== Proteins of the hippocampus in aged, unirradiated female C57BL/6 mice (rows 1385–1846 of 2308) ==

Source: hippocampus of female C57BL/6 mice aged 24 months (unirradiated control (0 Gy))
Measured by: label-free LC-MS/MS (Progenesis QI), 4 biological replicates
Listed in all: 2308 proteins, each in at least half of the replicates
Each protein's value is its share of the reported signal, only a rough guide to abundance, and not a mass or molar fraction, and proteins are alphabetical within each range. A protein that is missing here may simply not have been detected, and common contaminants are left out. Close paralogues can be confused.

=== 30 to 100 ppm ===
symbol	protein
Acyp1	Acylphosphatase-1
Adsl	Adenylosuccinate lyase
Arsb	MGI Symbol
Dbi	Acyl-CoA-binding protein
Elob	Elongin-B
Fech	MGI Symbol
Fundc2	FUN14 domain-containing protein 2
Gas7	MGI Symbol
Lactb	Serine beta-lactamase-like protein LACTB, mitochondrial
Map4	Microtubule-associated protein 4
Micu3	Calcium uptake protein 3, mitochondrial
Mpp3	MGI Symbol
Nckipsd	NCK-interacting protein with SH3 domain
Paip1	Polyadenylate-binding protein-interacting protein 1
Pak2	Serine/threonine-protein kinase PAK 2
Pde10a	cAMP and cAMP-inhibited cGMP 3',5'-cyclic phosphodiesterase 10A
Pgm3	Phosphoacetylglucosamine mutase
Plxna4/Plxna2	Plexin-A4
Scrn3	Secernin-3
Svip	Small VCP/p97-interacting protein
Tardbp	TAR DNA-binding protein 43
Them4	Acyl-coenzyme A thioesterase THEM4
Tmem11	Transmembrane protein 11, mitochondrial
Tmx3	Protein disulfide-isomerase TMX3

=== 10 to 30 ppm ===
symbol	description
A1bg	Alpha-1B-glycoprotein
Abcb7	Iron-sulfur clusters transporter ABCB7, mitochondrial
Abhd16a/Abhd16b	Phosphatidylserine lipase ABHD16A
Abhd6	MGI Symbol
Abi2	Abl interactor 2
Acadsb	Short/branched chain specific acyl-CoA dehydrogenase, mitochondrial
Acbd6	Acyl-CoA-binding domain-containing protein 6
Acot11	MGI Symbol
Acp1	Low molecular weight phosphotyrosine protein phosphatase
Acsl1/Acsl5	Long-chain-fatty-acid--CoA ligase 1
Acsl3	Fatty acid CoA ligase Acsl3
Actr10	Actin-related protein 10
Adam10	Disintegrin and metalloproteinase domain-containing protein 10
Adcy5	Adenylate cyclase type 5
Adcyap1r1	Pituitary adenylate cyclase-activating polypeptide type I receptor
Adgrl1	MGI Symbol
Adgrl3	MGI Symbol
Ado	2-aminoethanethiol dioxygenase
Adprs	ADP-ribosylhydrolase ARH3
Agfg1	Arf-GAP domain and FG repeat-containing protein 1
Agfg2	Arf-GAP domain and FG repeat-containing protein 2
Agpat1	MGI Symbol
Ak5	Adenylate kinase isoenzyme 5
Akap12	A-kinase anchor protein 12
Akap7	A-kinase anchor protein 7 isoform gamma
Alyref	THO complex subunit 4
Ank1	Ankyrin-1
Ank2	MGI Symbol
Ank2	Ankyrin-2
Anp32e	Acidic leucine-rich nuclear phosphoprotein 32 family member E
Anxa3	Annexin A3
Ap1g1	AP-1 complex subunit gamma-1
Ap3s1	AP-3 complex subunit sigma-1
Apeh	MGI Symbol
Apool	MICOS complex subunit Mic27
Arcn1	Coatomer subunit delta
Arfip2	Arfaptin-2
Armc1	Armadillo repeat-containing protein 1
Armc10	Armadillo repeat-containing protein 10
Arpin	Arpin
Arsa	Arylsulfatase A
Asap1	MGI Symbol
Asl	Argininosuccinate lyase
Astn1	Astrotactin-1
Atad3a	ATPase family AAA domain-containing protein 3A
Atp2a3	Sarcoplasmic/endoplasmic reticulum calcium ATPase 3
Avl9	Late secretory pathway protein AVL9 homolog
Bcam	Basal cell adhesion molecule
Bcas3	BCAS3 microtubule associated cell migration factor
Bcs1l	Mitochondrial chaperone BCS1
Bles03	UPF0696 protein C11orf68 homolog
Bpgm	Bisphosphoglycerate mutase
Braf	Serine/threonine-protein kinase B-raf
C3	Complement C3
Ca14	Carbonic anhydrase 14
Caprin1	Caprin-1
Capza1	MGI Symbol
Cbr3	Carbonyl reductase [NADPH] 3
Cbs	Cystathionine beta-synthase
Cdh13	Cadherin-13
Cdh2	Cadherin-2
Cdip1	Cell death-inducing p53-target protein 1
Cdv3	Protein CDV3
Celf2	CUGBP Elav-like family member 2
Chid1	MGI Symbol
Chl1	Neural cell adhesion molecule L1-like protein
Chmp5	Charged multivesicular body protein 5
Chp1	Calcineurin B homologous protein 1
Chrm1	Muscarinic acetylcholine receptor M1
Cirbp	Cold-inducible RNA-binding protein
Ckap4	Cytoskeleton-associated protein 4
Clip2	CAP-Gly domain-containing linker protein 2
Clptm1	Putative lipid scramblase CLPTM1
Cmpk2	UMP-CMP kinase 2, mitochondrial
Cmtm4	CKLF-like MARVEL transmembrane domain-containing protein 4
Comt	Catechol O-methyltransferase
Copb1	Coatomer subunit beta
Copb2	Coatomer subunit beta'
Copg1/Copg2	Coatomer subunit gamma-1
Copz1	Coatomer subunit zeta-1
Coq3	Ubiquinone biosynthesis O-methyltransferase, mitochondrial
Coq7	NADPH-dependent 3-demethoxyubiquinone 3-hydroxylase, mitochondrial
Cox6a1	Cytochrome c oxidase subunit 6A1, mitochondrial
Cpne1	Copine-1
Cpne7	Copine-7
Cpt2	Carnitine O-palmitoyltransferase 2, mitochondrial
Creld1	Protein disulfide isomerase Creld1
Crkl	Crk-like protein
Cryl1	Lambda-crystallin homolog
Ctnna1	Catenin alpha-1
Ctnnd2	MGI Symbol
Cul1	Cullin-1
Cul4b	MGI Symbol
Cyfip1	Cytoplasmic FMR1-interacting protein 1
Cygb	Cytoglobin
Cyp2d22	MGI Symbol
Dctn3	Dynactin subunit 3
Dctn4	Dynactin subunit 4
Ddah2	Putative hydrolase DDAH2
Ddx3x/Ddx3y/D1Pas1	ATP-dependent RNA helicase DDX3X
Ddx6	Probable ATP-dependent RNA helicase DDX6
Denr	Density-regulated protein
Dhx9	MGI Symbol
Dip2a	MGI Symbol
Diras1	GTP-binding protein Di-Ras1
Dnaja3	DnaJ homolog subfamily A member 3, mitochondrial
Dnajb11	DnaJ homolog subfamily B member 11
Dnajc11	DnaJ homolog subfamily C member 11
Dnm1l	MGI Symbol
Drg2	Developmentally-regulated GTP-binding protein 2
Dsp	Desmoplakin
Dtna	Dystrobrevin alpha
Dynlrb1	Dynein light chain roadblock-type 1
Ech1	Delta(3,5)-Delta(2,4)-dienoyl-CoA isomerase, mitochondrial
Echdc1	Ethylmalonyl-CoA decarboxylase
Eea1	Early endosome antigen 1
Eif1b	Eukaryotic translation initiation factor 1b
Eif2s3x/Eif2s3y	Eukaryotic translation initiation factor 2 subunit 3, X-linked
Eif3b	Eukaryotic translation initiation factor 3 subunit B
Eif3c	Eukaryotic translation initiation factor 3 subunit C
Eif3d	Eukaryotic translation initiation factor 3 subunit D
Eif3f	Eukaryotic translation initiation factor 3 subunit F
Eif3g	Eukaryotic translation initiation factor 3 subunit G
Eif3h	Eukaryotic translation initiation factor 3 subunit H
Eif3i	Eukaryotic translation initiation factor 3 subunit I
Eif4g1	Eukaryotic translation initiation factor 4 gamma 1
Eif4g3	MGI Symbol
Emb	Embigin
Emc2	ER membrane protein complex subunit 2
Enpp6	Glycerophosphocholine cholinephosphodiesterase ENPP6
ENSMUSP00000028800	
ENSMUSP00000063504	
Ephx2	Bifunctional epoxide hydrolase 2
Epm2aip1	EPM2A-interacting protein 1
Eri3	ERI1 exoribonuclease 3
Erp44	Endoplasmic reticulum resident protein 44
Etf1	Eukaryotic peptide chain release factor subunit 1
Exoc2	Exocyst complex component 2
Exoc4	Exocyst complex component 4
Exoc7	Exocyst complex component 7
Exoc8	Exocyst complex component 8
Exog	Nuclease EXOG, mitochondrial
F3	MGI Symbol
Fahd1	Oxaloacetate tautomerase FAHD1, mitochondrial
Fam169a	Soluble lamin-associated protein of 75 kDa
Farsa	Phenylalanine--tRNA ligase alpha subunit
Fhl1	Four and a half LIM domains protein 1
Fkbp3	Peptidyl-prolyl cis-trans isomerase FKBP3
Fn3krp	Ketosamine-3-kinase
Folh1	Glutamate carboxypeptidase 2
Frrs1l	DOMON domain-containing protein FRRS1L
Fubp1	MGI Symbol
G3bp2	Ras GTPase-activating protein-binding protein 2
Gaa	Lysosomal alpha-glucosidase
Gabbr1	Gamma-aminobutyric acid type B receptor subunit 1
Gabbr2	Gamma-aminobutyric acid type B receptor subunit 2
Gabrb2	Gamma-aminobutyric acid receptor subunit beta-2
Gabrg2/Gabrg1	Gamma-aminobutyric acid receptor subunit gamma-2
Gatd1	Glutamine amidotransferase-like class 1 domain-containing protein 1
Gcdh	MGI Symbol
Gga1	ADP-ribosylation factor-binding protein GGA1
Ggt7	Glutathione hydrolase 7
Git1	ARF GTPase-activating protein GIT1
Glg1	MGI Symbol
Glrx3	Glutaredoxin-3
Gmpr2	GMP reductase 2
Gnai3	Guanine nucleotide-binding protein G(i) subunit alpha-3
Gng13	Guanine nucleotide-binding protein G(I)/G(S)/G(O) subunit gamma-13
Gnpda1	Glucosamine-6-phosphate deaminase 1
Gpc1	Glypican-1
Gprc5b	G-protein coupled receptor family C group 5 member B
Grk3	G protein-coupled receptor kinase 3
Grm2	Metabotropic glutamate receptor 2
Grm5	Metabotropic glutamate receptor 5
Gss	Glutathione synthetase
Gstm7/Gstm2/Gstm4	Glutathione S-transferase Mu 7
Gsto1	Glutathione S-transferase omega-1
Gyg	MGI Symbol
Hcn4	Potassium/sodium hyperpolarization-activated cyclic nucleotide-gated channel 4
Hdhd3	Haloacid dehalogenase-like hydrolase domain-containing protein 3
Hdlbp	Vigilin
Hebp1	MGI Symbol
Hint2	Adenosine 5'-monophosphoramidase HINT2
Hip1r	Huntingtin-interacting protein 1-related protein
Hmgcs1	Hydroxymethylglutaryl-CoA synthase, cytoplasmic
Hnmt	Histamine N-methyltransferase
Hnrnpc	Heterogeneous nuclear ribonucleoproteins C1/C2
Hnrnpdl	MGI Symbol
Hnrnph1	Heterogeneous nuclear ribonucleoprotein H
Hnrnph2	Heterogeneous nuclear ribonucleoprotein H2
Hnrnpul2	Heterogeneous nuclear ribonucleoprotein U-like protein 2
Hsd17b11/Hsd17b13	Estradiol 17-beta-dehydrogenase 11
Hsd17b8	(3R)-3-hydroxyacyl-CoA dehydrogenase
Hsdl1	Inactive hydroxysteroid dehydrogenase-like protein 1
Hsdl2	Hydroxysteroid dehydrogenase-like protein 2
Htt	MGI Symbol
Hycc2	Hyccin 2
Iars	MGI Symbol
Inpp4a	MGI Symbol
Isca1	Iron-sulfur cluster assembly 1 homolog, mitochondrial
Ist1	IST1 homolog
Itfg1	T-cell immunomodulatory protein
Itgb1	Integrin beta-1
Itm2b	Integral membrane protein 2B
Kcnip4/Kcnip1	Kv channel-interacting protein 4
Kifap3	Kinesin-associated protein 3
Klc4	Kinesin light chain 4
Kpna3	Importin subunit alpha-4
Krt19/Krt18	Keratin, type I cytoskeletal 19
L2hgdh	L-2-hydroxyglutarate dehydrogenase, mitochondrial
Lamp2	Lysosome-associated membrane glycoprotein 2
Lamtor1	Ragulator complex protein LAMTOR1
Lcmt1	MGI Symbol
Llgl1	MGI Symbol
Lnpk	Endoplasmic reticulum junction formation protein lunapark
Lypla2	Acyl-protein thioesterase 2
Macrod1	ADP-ribose glycohydrolase MACROD1
Map4	MGI Symbol
Marcksl1	MARCKS-related protein
Mark1/Mark3	Serine/threonine-protein kinase MARK1
Mat2b	Methionine adenosyltransferase 2 subunit beta
Mccc2	Methylcrotonoyl-CoA carboxylase beta chain, mitochondrial
Mdp1	Magnesium-dependent phosphatase 1
Me2	NAD-dependent malic enzyme, mitochondrial
Mecr	Enoyl-[acyl-carrier-protein] reductase, mitochondrial
Mfn2/Mfn1	Mitofusin-2
Micu1	Calcium uptake protein 1, mitochondrial
Mlec	MGI Symbol
Mob4	MGI Symbol
Mpp1	55 kDa erythrocyte membrane protein
Mrpl12	Large ribosomal subunit protein bL12m
Msra	Mitochondrial peptide methionine sulfoxide reductase
mt-Nd2	NADH-ubiquinone oxidoreductase chain 2
Mtdh	Protein LYRIC
Mtnd1	NADH-ubiquinone oxidoreductase chain 1
Myef2	Myelin expression factor 2
Myo6	Unconventional myosin-VI
Ndufaf2	NADH dehydrogenase [ubiquinone] 1 alpha subcomplex assembly factor 2
Nedd4	E3 ubiquitin-protein ligase NEDD4
Nfasc	MGI Symbol
Nfs1	Cysteine desulfurase
Nfu1	MGI Symbol
Ngef	Ephexin-1
Nipsnap3b	Protein NipSnap homolog 3B
Nit1	Deaminated glutathione amidase
Nit2	Omega-amidase NIT2
Nlgn3	Neuroligin-3
Nln	Neurolysin, mitochondrial
Nomo1	BOS complex subunit NOMO1
Nono	Non-POU domain-containing octamer-binding protein
Nucb1	MGI Symbol
Nucks1	Nuclear ubiquitous casein and cyclin-dependent kinase substrate 1
Nudt2	Bis(5'-nucleosyl)-tetraphosphatase [asymmetrical]
Numbl/Numb	Numb-like protein
Nutf2	Nuclear transport factor 2
Ociad1	OCIA domain-containing protein 1
Oga	Protein O-GlcNAcase
Opa3	Optic atrophy 3 protein homolog
Osbpl1a	Oxysterol-binding protein-related protein 1
Oscp1	Protein OSCP1
Oxsr1	Serine/threonine-protein kinase OSR1
Pafah1b3	Platelet-activating factor acetylhydrolase IB subunit alpha1
Pak3	Serine/threonine-protein kinase PAK 3
Pakap	PALM2-AKAP2 fusion protein
Pcyox1l	Prenylcysteine oxidase 1-like
Pdcd10	MGI Symbol
Pdk3	[Pyruvate dehydrogenase (acetyl-transferring)] kinase isozyme 3, mitochondrial
Pdpk1	MGI Symbol
Pef1	Peflin
Pgam2	Phosphoglycerate mutase 2
Phactr1/Phactr4	Phosphatase and actin regulator 1
Picalm	Phosphatidylinositol-binding clathrin assembly protein
Pin1	Peptidyl-prolyl cis-trans isomerase NIMA-interacting 1
Pithd1	PITH domain-containing protein 1
Pitpnb	Phosphatidylinositol transfer protein beta isoform
Pitpnc1	Cytoplasmic phosphatidylinositol transfer protein 1
Pitpnm1	Membrane-associated phosphatidylinositol transfer protein 1
Pitrm1	Presequence protease, mitochondrial
Plaa	Phospholipase A-2-activating protein
Plcxd3	MGI Symbol
Plin3	Perilipin-3
Pls1	Plastin-1
Plxnb1	Plexin-B1
Pmm1	Phosphomannomutase 1
Ppp1r12a/Ppp1r12b	Protein phosphatase 1 regulatory subunit 12A
Ppp1r9b	Neurabin-2
Prkar1a	cAMP-dependent protein kinase type I-alpha regulatory subunit
Prmt1	MGI Symbol
Prodh	Proline dehydrogenase 1, mitochondrial
Prps2	Ribose-phosphate pyrophosphokinase 2
Prpsap1	MGI Symbol
Prune1	Exopolyphosphatase PRUNE1
Prune2	Protein prune homolog 2
Prxl2b	Prostamide/prostaglandin F synthase
Psmd14	26S proteasome non-ATPase regulatory subunit 14
Ptbp2	Polypyrimidine tract-binding protein 2
Ptges2	Prostaglandin E synthase 2
Ptgr2	MGI Symbol
Ptgr3	Prostaglandin reductase-3
Ptp4a1	Protein tyrosine phosphatase type IVA 1
Ptprs	Receptor-type tyrosine-protein phosphatase S
Puf60	Poly(U)-binding-splicing factor PUF60
Pycr2/Pycr1	Pyrroline-5-carboxylate reductase 2
Qki	KH domain-containing RNA-binding protein QKI
Rab23	MGI Symbol
Rab24	Ras-related protein Rab-24
Rab4a	Ras-related protein Rab-4A
Rabgap1/Rabgap1l	Rab GTPase-activating protein 1
Rabl6	Rab-like protein 6
Rad23a	MGI Symbol
Rad23b	UV excision repair protein RAD23 homolog B
Rangap1	Ran GTPase-activating protein 1
Rap1a/Tanc2	Ras-related protein Rap-1A
Rap1gap2	MGI Symbol
Rapgef2	MGI Symbol
Rbmxl1	RNA binding motif protein, X-linked-like-1
Rbp1	Retinol-binding protein 1
Rftn2	Raftlin-2
Rltpr	MGI Symbol
Rmdn3	Regulator of microtubule dynamics protein 3
Rnf14	E3 ubiquitin-protein ligase RNF14
Rnmt	mRNA cap guanine-N(7) methyltransferase
Rpl15	Large ribosomal subunit protein eL15
Rpl18a	Large ribosomal subunit protein eL20
Rpl19	Large ribosomal subunit protein eL19
Rpl23	Large ribosomal subunit protein uL14
Rpl24	Large ribosomal subunit protein eL24
Rpl27	Large ribosomal subunit protein eL27
Rpl36	Large ribosomal subunit protein eL36
Rps24	Small ribosomal subunit protein eS24
Rps26	Small ribosomal subunit protein eS26
Rps27/Rps27l	Small ribosomal subunit protein eS27
Rps6ka1/Rps6ka2/Rps6ka3	Ribosomal protein S6 kinase alpha-1
Rps9	Small ribosomal subunit protein uS4
Rragc	Ras-related GTP-binding protein C
Rras2/Rras	Ras-related protein R-Ras2
Ruvbl1	RuvB-like 1
Ruvbl2	MGI Symbol
Ryr2	Ryanodine receptor 2
S100a13	Protein S100-A13
Sbf1	Myotubularin-related protein 5
Sdr39u1	Epimerase family protein SDR39U1
Sec23a/Sec23b	Protein transport protein Sec23A
Sec24c	MGI Symbol
Sec31a	Protein transport protein Sec31A
Serbp1	SERPINE1 mRNA-binding protein 1
Serinc1	Serine incorporator 1
Serpina1a	MGI Symbol
Serpina3m	Serine protease inhibitor A3M
Serpinb6a	MGI Symbol
Sez6l2	Seizure 6-like protein 2
Sh3gl3	MGI Symbol
Sh3glb1	Endophilin-B1
Slc1a1	Excitatory amino acid transporter 3
Slc1a6	Excitatory amino acid transporter 4
Slc25a18	Mitochondrial glutamate carrier 2
Slc25a46	Mitochondrial outer membrane protein SLC25A46
Slc27a4	Long-chain fatty acid transport protein 4
Slc2a13	Proton myo-inositol cotransporter
Slc30a1	Proton-coupled zinc antiporter SLC30A1
Slc30a9	MGI Symbol
Slc39a10	Zinc transporter ZIP10
Slc7a10	Asc-type amino acid transporter 1
Slc7a5	Large neutral amino acids transporter small subunit 1
Slc9a1	Sodium/hydrogen exchanger 1
Slc9a6	Sodium/hydrogen exchanger 6
Slk	STE20-like serine/threonine-protein kinase
Smpd3	Sphingomyelin phosphodiesterase 3
Snrnp70	U1 small nuclear ribonucleoprotein 70 kDa
Snrpd2	Small nuclear ribonucleoprotein Sm D2
Snrpd3	Small nuclear ribonucleoprotein Sm D3
Snta1	Alpha-1-syntrophin
Snx27	Sorting nexin-27
Snx3	MGI Symbol
Snx4	Sorting nexin-4
Snx5	Sorting nexin-5
Snx6/Snx32	Sorting nexin-6
Srgap2/Srgap1	SLIT-ROBO Rho GTPase-activating protein 2
Ssr1	Translocon-associated protein subunit alpha
Ssr4	Translocon-associated protein subunit delta
Stk24/Stk26/Stk25	Serine/threonine-protein kinase 24
Stt3a	Dolichyl-diphosphooligosaccharide--protein glycosyltransferase subunit STT3A
Stx8	Syntaxin-8
Stxbp3	Syntaxin-binding protein 3
Sult4a1	Sulfotransferase 4A1
Surf4	Surfeit locus protein 4
Svop	Synaptic vesicle 2-related protein
Syn3	Synapsin-3
Syncrip	Heterogeneous nuclear ribonucleoprotein Q
Syt12	Synaptotagmin-12
Tagln2	Transgelin-2
Tars1	Threonine--tRNA ligase 1, cytoplasmic
Tbca	Tubulin-specific chaperone A
Thnsl1	Threonine synthase-like 1
Timm13	Mitochondrial import inner membrane translocase subunit Tim13
Timm22	Mitochondrial import inner membrane translocase subunit Tim22
Tm9sf2	Transmembrane 9 superfamily member 2
Tmed2	Transmembrane emp24 domain-containing protein 2
Tmed7	MGI Symbol
Tmem126a	Transmembrane protein 126A
Tmem163	Transmembrane protein 163
Tmem33	Transmembrane protein 33
Tmx1	Thioredoxin-related transmembrane protein 1
Tnfaip8l3	Tumor necrosis factor alpha-induced protein 8-like protein 3
Tnik	MGI Symbol
Tnpo1	Transportin-1
Tom1	MGI Symbol
Tomm34	Mitochondrial import receptor subunit TOM34
Tpm4	Tropomyosin alpha-4 chain
Tpp1	Tripeptidyl-peptidase 1
Trap1	Heat shock protein 75 kDa, mitochondrial
Trim28/Med14	Transcription intermediary factor 1-beta
Trp53i11	Tumor protein p53-inducible protein 11
Tsfm	Elongation factor Ts, mitochondrial
Tsg101	Tumor susceptibility gene 101 protein
Tsnax	Translin-associated protein X
Ttc7b	Tetratricopeptide repeat protein 7B
Txnrd2	MGI Symbol
Ube2z	Ubiquitin-conjugating enzyme E2 Z
Ube3a	Ubiquitin-protein ligase E3A
Ubqln1	Ubiquilin-1
Uggt1	UDP-glucose:glycoprotein glucosyltransferase 1
Uqcr11	Cytochrome b-c1 complex subunit 10
Uqcrh	Cytochrome b-c1 complex subunit 6, mitochondrial
Usp7	MGI Symbol
Vbp1	Prefoldin subunit 3
Vps13c	Intermembrane lipid transfer protein VPS13C
Vps25	Vacuolar protein-sorting-associated protein 25
Vps45	Vacuolar protein sorting-associated protein 45
Vps50	Syndetin
Vwa5a	von Willebrand factor A domain-containing protein 5A
Wasf3	Actin-binding protein WASF3
Wasl	Actin nucleation-promoting factor WASL
Wbp2	WW domain-binding protein 2
Wdr44	WD repeat-containing protein 44
Wdr48	WD repeat-containing protein 48
Wdr54	WD repeat-containing protein 54
Xpo7	Exportin-7